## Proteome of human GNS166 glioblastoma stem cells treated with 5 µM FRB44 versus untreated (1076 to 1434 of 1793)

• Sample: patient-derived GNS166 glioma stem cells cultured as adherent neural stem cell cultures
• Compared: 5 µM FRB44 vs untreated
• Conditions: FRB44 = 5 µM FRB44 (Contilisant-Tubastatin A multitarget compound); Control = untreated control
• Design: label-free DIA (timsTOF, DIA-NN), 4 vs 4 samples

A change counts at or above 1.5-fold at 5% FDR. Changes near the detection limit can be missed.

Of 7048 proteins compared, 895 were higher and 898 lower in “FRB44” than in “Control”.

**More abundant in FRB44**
• PREP  1.7-fold, 4/4 agree
• PPID  1.7-fold, 4/4 agree
• CXCR4  1.7-fold, 4/4 agree
• SLC25A4  1.7-fold, 4/4 agree
• C1GALT1C1  1.7-fold, 4/4 agree
• LZTS1  1.7-fold, 4/4 agree
• ETNK1  1.7-fold, 4/4 agree
• PPP3CA  1.7-fold, 4/4 agree
• MICU2  1.7-fold, 4/4 agree
• CRLF3  1.7-fold, 4/4 agree
• RALGAPA2  1.7-fold, 4/4 agree
• CLN8  1.7-fold, 4/4 agree
• NKIRAS1  1.7-fold, 4/4 agree
• CCDC88A  1.7-fold, 4/4 agree
• MAP2K3  1.7-fold, 4/4 agree
• DHRS7  1.7-fold, 4/4 agree
• FSD1  1.7-fold, 4/4 agree
• ARHGDIA  1.7-fold, 4/4 agree
• TTC1  1.7-fold, 4/4 agree
• SH3PXD2B  1.7-fold, 4/4 agree
• OTULIN  1.7-fold, 4/4 agree
• DYNC1I2  1.7-fold, 4/4 agree
• JAGN1  1.7-fold, 4/4 agree
• TMEM70  1.7-fold, 4/4 agree
• IDH1  1.7-fold, 4/4 agree
• MYH10  1.7-fold, 4/4 agree
• F11R  1.7-fold, 4/4 agree
• ACYP1  1.7-fold, 4/4 agree
• RALY  1.7-fold, 4/4 agree
• ABHD2  1.7-fold, 3/3 agree
• HPF1  1.7-fold, 4/4 agree
• TMED2  1.7-fold, 4/4 agree
• TLE1  1.7-fold, 4/4 agree
• HSD17B8  1.7-fold, 4/4 agree
• LIN7C  1.7-fold, 4/4 agree
• HSD17B12  1.7-fold, 4/4 agree
• FITM2  1.7-fold, 4/4 agree
• CHMP2A  1.7-fold, 4/4 agree
• TNFAIP8  1.7-fold, 4/4 agree
• NCK1  1.7-fold, 4/4 agree
• EIF1AD  1.7-fold, 4/4 agree
• ARF5  1.7-fold, 4/4 agree
• RNF121  1.7-fold, 4/4 agree
• STAT1  1.7-fold, 4/4 agree
• RUFY3  1.7-fold, 4/4 agree
• FAM111B  1.7-fold, 4/4 agree
• GRIPAP1  1.7-fold, 4/4 agree
• RBP7  1.7-fold, 4/4 agree
• MTHFR  1.7-fold, 4/4 agree
• PPM1E  1.7-fold, 4/4 agree
• FGD4  1.7-fold, 4/4 agree
• ATP13A1  1.7-fold, 4/4 agree
• STARD3NL  1.7-fold, 4/4 agree
• AP2A1  1.7-fold, 4/4 agree
• XPR1  1.7-fold, 4/4 agree
• CBR4  1.7-fold, 4/4 agree
• NDUFAF2  1.7-fold, 4/4 agree
• ATP6V1H  1.7-fold, 4/4 agree
• AP3B2  1.7-fold, 4/4 agree
• RFK  1.7-fold, 4/4 agree
• SDCBP  1.7-fold, 4/4 agree
• SPCS3  1.7-fold, 4/4 agree
• VTA1  1.7-fold, 4/4 agree
• TWF2  1.7-fold, 4/4 agree
• EVI5  1.7-fold, 4/4 agree
• JMY  1.7-fold, 4/4 agree
• ASL  1.7-fold, 4/4 agree
• LACTB2  1.7-fold, 4/4 agree
• CBX4  1.7-fold, 4/4 agree
• FKBP14  1.7-fold, 4/4 agree
• REXO2  1.7-fold, 4/4 agree
• SBDS  1.7-fold, 4/4 agree
• ACSL3  1.7-fold, 4/4 agree
• ABLIM1  1.7-fold, 4/4 agree
• SQOR  1.7-fold, 4/4 agree
• CAAP1  1.7-fold, 4/4 agree
• CWC15  1.7-fold, 4/4 agree
• CHURC1  1.7-fold, 4/4 agree
• NSF  1.7-fold, 4/4 agree
• SNX11  1.7-fold, 4/4 agree
• QSOX1  1.7-fold, 4/4 agree
• TBPL1  1.7-fold, 4/4 agree
• NQO2  1.7-fold, 4/4 agree
• TLN2  1.7-fold, 4/4 agree
• UBE2W  1.7-fold, 4/4 agree
• LAMTOR2  1.7-fold, 4/4 agree
• ATP2B1  1.7-fold, 4/4 agree
• DMD  1.7-fold, 4/4 agree
• CBX1  1.7-fold, 4/4 agree
• PRKCA  1.7-fold, 4/4 agree
• TMEM63B  1.7-fold, 4/4 agree
• PPIA  1.7-fold, 4/4 agree
• SLC1A4  1.7-fold, 4/4 agree
• IFT140  1.7-fold, 4/4 agree
• CETN2  1.7-fold, 4/4 agree
• LUZP1  1.7-fold, 4/4 agree
• NRGN  1.7-fold, 4/4 agree
• FHL1  1.7-fold, 4/4 agree
• EPM2AIP1  1.7-fold, 4/4 agree
• GAN  1.7-fold, 4/4 agree
• NUDCD1  1.7-fold, 4/4 agree
• HIBCH  1.7-fold, 4/4 agree
• PPP1R12C  1.6-fold, 4/4 agree
• CLCN3  1.6-fold, 4/4 agree
• PPP2R5A  1.6-fold, 4/4 agree
• ADD3  1.6-fold, 4/4 agree
• MTDH  1.6-fold, 4/4 agree
• ACOT7  1.6-fold, 4/4 agree
• CHCHD2  1.6-fold, 4/4 agree
• ABCF3  1.6-fold, 4/4 agree
• PFKFB4  1.6-fold, 4/4 agree
• ARF4  1.6-fold, 4/4 agree
• FAF1  1.6-fold, 4/4 agree
• MPP2  1.6-fold, 4/4 agree
• DRAP1  1.6-fold, 4/4 agree
• PLPP3  1.6-fold, 4/4 agree
• BRD2  1.6-fold, 4/4 agree
• FOSL2  1.6-fold, 4/4 agree
• FHIP1A  1.6-fold, 4/4 agree
• UTP3  1.6-fold, 4/4 agree
• MADD  1.6-fold, 4/4 agree
• RIC8B  1.6-fold, 3/3 agree
• ARL1  1.6-fold, 4/4 agree
• VPS26A  1.6-fold, 4/4 agree
• NES  1.6-fold, 4/4 agree
• PNPLA8  1.6-fold, 4/4 agree
• TGFBI  1.6-fold, 4/4 agree
• CPNE1  1.6-fold, 4/4 agree
• CHMP5  1.6-fold, 4/4 agree
• TMEM106B  1.6-fold, 4/4 agree
• PFKFB3  1.6-fold, 4/4 agree
• PPP1R9B  1.6-fold, 4/4 agree
• SETD3  1.6-fold, 4/4 agree
• GALE  1.6-fold, 4/4 agree
• KTN1  1.6-fold, 4/4 agree
• OS9  1.6-fold, 4/4 agree
• UPF3B  1.6-fold, 4/4 agree
• RUVBL2  1.6-fold, 4/4 agree
• GCC2  1.6-fold, 4/4 agree
• IL6ST  1.6-fold, 4/4 agree
• SLC30A1  1.6-fold, 4/4 agree
• ITGB1  1.6-fold, 4/4 agree
• POLG  1.6-fold, 4/4 agree
• COX7A2  1.6-fold, 4/4 agree
• TSC22D2  1.6-fold, 4/4 agree
• AAMDC  1.6-fold, 4/4 agree
• WDR44  1.6-fold, 4/4 agree
• AGPAT5  1.6-fold, 4/4 agree
• BZW2  1.6-fold, 4/4 agree
• HEATR5A  1.6-fold, 4/4 agree
• KIF13B  1.6-fold, 4/4 agree
• DDX10  1.6-fold, 4/4 agree
• CGN  1.6-fold, 4/4 agree
• IFT88  1.6-fold, 4/4 agree
• C6orf47  1.6-fold, 4/4 agree
• PFKFB2  1.6-fold, 4/4 agree
• RNMT  1.6-fold, 4/4 agree
• PIK3C3  1.6-fold, 4/4 agree
• DFFA  1.6-fold, 4/4 agree
• ATP6V0A1  1.6-fold, 4/4 agree
• DIS3  1.6-fold, 4/4 agree
• VAMP7  1.6-fold, 4/4 agree
• TUBB2B  1.6-fold, 4/4 agree
• TRAPPC3  1.6-fold, 4/4 agree
• SYAP1  1.6-fold, 4/4 agree
• VAT1  1.6-fold, 4/4 agree
• TIGAR  1.6-fold, 4/4 agree
• TDRKH  1.6-fold, 4/4 agree
• CAT  1.6-fold, 4/4 agree
• SMIM20  1.6-fold, 4/4 agree
• SLC1A5  1.6-fold, 4/4 agree
• STK38  1.6-fold, 4/4 agree
• EPHA4  1.6-fold, 4/4 agree
• CNTNAP3  1.6-fold, 4/4 agree
• UQCRB  1.6-fold, 4/4 agree
• SNX2  1.6-fold, 4/4 agree
• EPHB3  1.6-fold, 4/4 agree
• RND3  1.6-fold, 4/4 agree
• LRPPRC  1.6-fold, 4/4 agree

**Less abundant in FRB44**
• PHF2  1.8-fold, 4/4 agree
• ITPRIP  1.8-fold, 4/4 agree
• MED1  1.8-fold, 4/4 agree
• GPN2  1.8-fold, 4/4 agree
• TACC3  1.8-fold, 4/4 agree
• C8orf33  1.8-fold, 4/4 agree
• OSTC  1.8-fold, 4/4 agree
• RPL37A  1.8-fold, 4/4 agree
• TDP1  1.8-fold, 4/4 agree
• ZFP64  1.8-fold, 4/4 agree
• SGCB  1.8-fold, 4/4 agree
• POLD2  1.8-fold, 4/4 agree
• BCL2L1  1.8-fold, 4/4 agree
• ZNF316  1.8-fold, 4/4 agree
• TAF6  1.8-fold, 4/4 agree
• IPO4  1.8-fold, 4/4 agree
• CCAR1  1.7-fold, 4/4 agree
• USP13  1.7-fold, 4/4 agree
• ELOVL5  1.7-fold, 4/4 agree
• MRPL4  1.7-fold, 4/4 agree
• NEK6  1.7-fold, 4/4 agree
• FHIP2A  1.7-fold, 4/4 agree
• POLA2  1.7-fold, 4/4 agree
• CLN6  1.7-fold, 4/4 agree
• CROCC  1.7-fold, 4/4 agree
• ZFP36L2  1.7-fold, 4/4 agree
• CCDC9B  1.7-fold, 4/4 agree
• MRM2  1.7-fold, 4/4 agree
• HP1BP3  1.7-fold, 4/4 agree
• RIPOR2  1.7-fold, 4/4 agree
• SCAF1  1.7-fold, 4/4 agree
• TFDP1  1.7-fold, 4/4 agree
• SAP30  1.7-fold, 4/4 agree
• ERBB2  1.7-fold, 3/3 agree
• BOD1  1.7-fold, 2/2 agree
• DERA  1.7-fold, 4/4 agree
• TIAL1  1.7-fold, 4/4 agree
• CTCF  1.7-fold, 4/4 agree
• FRMD4A  1.7-fold, 4/4 agree
• CIAO2A  1.7-fold, 4/4 agree
• DCTD  1.7-fold, 4/4 agree
• TAF2  1.7-fold, 4/4 agree
• GPC6  1.7-fold, 4/4 agree
• WWTR1  1.7-fold, 4/4 agree
• YAP1  1.7-fold, 4/4 agree
• CTNNA2  1.7-fold, 4/4 agree
• WDR82  1.7-fold, 4/4 agree
• MT-ATP8  1.7-fold, 4/4 agree
• GPX7  1.7-fold, 4/4 agree
• SMYD2  1.7-fold, 4/4 agree
• POMK  1.7-fold, 4/4 agree
• LGALSL  1.7-fold, 4/4 agree
• TP53I3  1.7-fold, 4/4 agree
• NSUN4  1.7-fold, 4/4 agree
• IFIT1  1.7-fold, 4/4 agree
• ZBTB33  1.7-fold, 4/4 agree
• SPG7  1.7-fold, 4/4 agree
• ZFPL1  1.7-fold, 4/4 agree
• MED19  1.7-fold, 3/3 agree
• MRPL27  1.7-fold, 4/4 agree
• EIF4EBP1  1.7-fold, 4/4 agree
• CAND2  1.7-fold, 4/4 agree
• RIN1  1.7-fold, 4/4 agree
• FBXO7  1.7-fold, 4/4 agree
• TMPO  1.7-fold, 4/4 agree
• ZNF384  1.7-fold, 4/4 agree
• PRKRIP1  1.7-fold, 4/4 agree
• PSMF1  1.7-fold, 4/4 agree
• PCNX3  1.7-fold, 4/4 agree
• STAT3  1.7-fold, 4/4 agree
• AP5Z1  1.7-fold, 4/4 agree
• ZNF292  1.7-fold, 4/4 agree
• NPRL2  1.7-fold, 3/3 agree
• PBDC1  1.7-fold, 4/4 agree
• RPS23  1.7-fold, 4/4 agree
• CDC27  1.7-fold, 4/4 agree
• SLC4A11  1.7-fold, 4/4 agree
• COBL  1.7-fold, 4/4 agree
• DYSF  1.7-fold, 4/4 agree
• C1orf50  1.7-fold, 3/3 agree
• ZNF592  1.7-fold, 4/4 agree
• NIF3L1  1.7-fold, 4/4 agree
• P4HTM  1.7-fold, 4/4 agree
• SFXN5  1.7-fold, 4/4 agree
• TTC39C  1.7-fold, 4/4 agree
• PDF  1.7-fold, 4/4 agree
• TOR3A  1.7-fold, 4/4 agree
• GTF2H3  1.7-fold, 4/4 agree
• BLTP3A  1.7-fold, 4/4 agree
• MTG2  1.7-fold, 4/4 agree
• COL4A1  1.7-fold, 4/4 agree
• ATP13A2  1.7-fold, 4/4 agree
• PPP3CB  1.7-fold, 4/4 agree
• CCNL1  1.7-fold, 4/4 agree
• UCKL1  1.7-fold, 4/4 agree
• YARS2  1.7-fold, 4/4 agree
• DHFR  1.7-fold, 4/4 agree
• CIAO3  1.7-fold, 4/4 agree
• MMAB  1.7-fold, 4/4 agree
• ELF1  1.7-fold, 4/4 agree
• CUEDC2  1.7-fold, 4/4 agree
• DDB2  1.7-fold, 4/4 agree
• GTPBP2  1.7-fold, 4/4 agree
• EIPR1  1.7-fold, 4/4 agree
• BRWD1  1.7-fold, 4/4 agree
• ANAPC7  1.7-fold, 4/4 agree
• PQBP1  1.7-fold, 4/4 agree
• S100A10  1.7-fold, 4/4 agree
• ATP5MF  1.7-fold, 4/4 agree
• PTBP1  1.7-fold, 4/4 agree
• SMARCC2  1.7-fold, 4/4 agree
• USP4  1.7-fold, 4/4 agree
• CHTF18  1.7-fold, 4/4 agree
• CDK12  1.7-fold, 4/4 agree
• KDM6A  1.7-fold, 4/4 agree
• PHF10  1.7-fold, 4/4 agree
• MOV10  1.7-fold, 4/4 agree
• ATRIP  1.7-fold, 4/4 agree
• HERC2  1.7-fold, 4/4 agree
• PRDX3  1.7-fold, 4/4 agree
• HSPA14  1.7-fold, 4/4 agree
• IFITM3  1.7-fold, 4/4 agree
• RWDD2B  1.7-fold, 4/4 agree
• VPS36  1.7-fold, 4/4 agree
• ECSIT  1.7-fold, 4/4 agree
• ANO8  1.7-fold, 4/4 agree
• ZNHIT3  1.7-fold, 4/4 agree
• DNAJC17  1.7-fold, 4/4 agree
• IRF2  1.7-fold, 4/4 agree
• RBFA  1.7-fold, 4/4 agree
• CNN2  1.6-fold, 4/4 agree
• NFATC2IP  1.6-fold, 4/4 agree
• ALKBH7  1.6-fold, 2/2 agree
• TDRD3  1.6-fold, 4/4 agree
• BIN3  1.6-fold, 4/4 agree
• AP5B1  1.6-fold, 4/4 agree
• DIMT1  1.6-fold, 4/4 agree
• MEN1  1.6-fold, 4/4 agree
• SMAD4  1.6-fold, 4/4 agree
• MGRN1  1.6-fold, 4/4 agree
• L1CAM  1.6-fold, 4/4 agree
• BRD8  1.6-fold, 4/4 agree
• RNH1  1.6-fold, 4/4 agree
• HMGCR  1.6-fold, 4/4 agree
• NNT  1.6-fold, 4/4 agree
• COMMD2  1.6-fold, 4/4 agree
• NFIX  1.6-fold, 4/4 agree
• ITPKA  1.6-fold, 4/4 agree
• SRCAP  1.6-fold, 4/4 agree
• ADAM9  1.6-fold, 4/4 agree
• TRIP12  1.6-fold, 4/4 agree
• STRADA  1.6-fold, 4/4 agree
• GNPAT  1.6-fold, 4/4 agree
• BRPF3  1.6-fold, 4/4 agree
• TANGO6  1.6-fold, 4/4 agree
• TRIR  1.6-fold, 4/4 agree
• CD34  1.6-fold, 4/4 agree
• NR3C1  1.6-fold, 4/4 agree
• TMEM68  1.6-fold, 4/4 agree
• QSER1  1.6-fold, 4/4 agree
• USP3  1.6-fold, 4/4 agree
• PPHLN1  1.6-fold, 4/4 agree
• NECTIN1  1.6-fold, 4/4 agree
• DDX54  1.6-fold, 4/4 agree
• NCAPD3  1.6-fold, 4/4 agree
• CEPT1  1.6-fold, 4/4 agree
• ANKLE2  1.6-fold, 4/4 agree
• SORBS2  1.6-fold, 4/4 agree
• PPAN  1.6-fold, 4/4 agree
• FAM111A  1.6-fold, 4/4 agree
• RAI1  1.6-fold, 3/3 agree
• PTPRE  1.6-fold, 4/4 agree
• ZMYND8  1.6-fold, 4/4 agree
• NFIC  1.6-fold, 4/4 agree
• PHKA1  1.6-fold, 4/4 agree
• SMG5  1.6-fold, 4/4 agree
• UNK  1.6-fold, 3/3 agree
• COIL  1.6-fold, 4/4 agree
• DHPS  1.6-fold, 4/4 agree
• FXN  1.6-fold, 4/4 agree